Title: Protein changes in human NASH liver compared with healthy liver

Liver biopsies from people with non-alcoholic steatohepatitis (NASH) were compared with biopsies from people without liver damage by label-free LC-MS/MS of the total proteome. NASH combines hepatocyte fat accumulation with inflammation and cell injury (ballooning), and it can lead to fibrosis.

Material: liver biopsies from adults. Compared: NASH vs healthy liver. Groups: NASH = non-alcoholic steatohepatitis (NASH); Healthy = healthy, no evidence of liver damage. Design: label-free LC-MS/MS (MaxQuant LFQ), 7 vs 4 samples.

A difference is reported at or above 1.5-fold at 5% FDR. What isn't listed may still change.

Of 2463 proteins tested, 32 were higher and 9 lower in “NASH” than in “Healthy”.

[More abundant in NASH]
Plectin (PLEC) [Q15149]: 7.1×, 7/7 agree; Keratin, type I cytoskeletal 18 (KRT18) [P05783]: 5.7×, 7/7 agree; Keratin, type II cytoskeletal 8 (KRT8) [P05787]: 4.1×, 7/7 agree; Proteasome subunit beta type-6 (PSMB6) [P28072]: 3.7×, 7/7 agree; UDP-glucuronosyltransferase 2B15 (UGT2B15) [P54855]: 3.4×, 7/7 agree; Vimentin (VIM) [P08670]: 3.1×, 7/7 agree; Stearoyl-CoA desaturase (SCD) [O00767]: 3×, 7/7 agree; Beta-4 tubulin (A4UCU2): 2.7×, 7/7 agree; Signal transducer and activator of transcription 1-alpha/beta (STAT1) [P42224]: 2.5×, 7/7 agree; Cytochrome P450 2A6 (CYP2A6) [P11509]: 2.4×, 7/7 agree; Cytosolic iron-sulfur assembly component 2B (CIAO2B) [Q9Y3D0]: 2.3×, 7/7 agree; Peroxisomal membrane protein PEX14 (PEX14) [O75381]: 2.2×, 7/7 agree; Tubulin alpha-1C chain (TUBA1C) [Q9BQE3]: 2×, 7/7 agree; Protein transport protein Sec23A (SEC23A) [Q15436]: 1.9×, 7/7 agree; Reticulon-4 (RTN4) [Q9NQC3]: 1.9×, 7/7 agree; Guanine nucleotide-binding protein G(i) subunit alpha-2 (GNAI2) [P04899]: 1.8×, 7/7 agree; Nucleoside diphosphate kinase B (NME2) [P22392]: 1.7×, 7/7 agree.

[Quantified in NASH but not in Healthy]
ATPase inhibitor, mitochondrial (ATP5IF1) [Q9UII2]: 6/7 replicates; Lysozyme C (LYZ) [P61626]: 6/7 replicates; Elongator complex protein 1 (ELP1) [O95163]: 6/7 replicates; Mitochondrial pyruvate carrier 2 (MPC2) [O95563]: 7/7 replicates; Signal recognition particle 9 kDa protein (SRP9) [P49458]: 7/7 replicates; Protein S100-A4 (S100A4) [P26447]: 6/7 replicates; Clathrin light chain A (CLTA) [P09496]: 7/7 replicates; Hexokinase HKDC1 (HKDC1) [Q2TB90]: 6/7 replicates; Protein PML (PML) [P29590]: 7/7 replicates; Syntaxin-5 (STX5) [Q13190]: 7/7 replicates; Galectin-3 (LGALS3) [P17931]: 6/7 replicates; NADH dehydrogenase [ubiquinone] 1 alpha subcomplex subunit 6 (NDUFA6) [P56556]: 7/7 replicates; Prostaglandin E synthase 2 (PTGES2) [Q9H7Z7]: 6/7 replicates; Mannose-P-dolichol utilization defect 1 protein (MPDU1) [O75352]: 7/7 replicates; Pyroglutamyl-peptidase 1 (PGPEP1) [Q9NXJ5]: 6/7 replicates.

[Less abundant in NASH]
Importin-4 (IPO4) [Q8TEX9]: 8.5×, 4/4 agree; ADP-ribose glycohydrolase OARD1 (OARD1) [Q9Y530]: 3×, 7/7 agree; Gephyrin (GPHN) [Q9NQX3]: 2.8×, 7/7 agree; Hypoxanthine-guanine phosphoribosyltransferase (HPRT1) [P00492]: 2.7×, 7/7 agree; Fucose mutarotase (FUOM) [A2VDF0]: 2.7×, 7/7 agree; 5-hydroxymethyl-dUMP N-hydrolase (DNPH1) [O43598]: 2.4×, 7/7 agree; 6-phosphogluconolactonase (PGLS) [O95336]: 1.9×, 7/7 agree; ADP-ribosylation factor-like protein 3 (ARL3) [P36405]: 1.8×, 7/7 agree.
Serine/threonine-protein phosphatase (PPP5C) [Q9BPW0]: 1.8×, 7/7 agree.

The hepatocyte keratins KRT8 and KRT18 and the linked cytoskeletal protein plectin are higher, consistent with keratin accumulation in injured, ballooned hepatocytes. Vimentin, galectin-3, lysozyme and S100A4 point to more inflammatory and mesenchymal cells. Several proteins reported only in NASH are low-abundance and may simply fall below detection in healthy samples.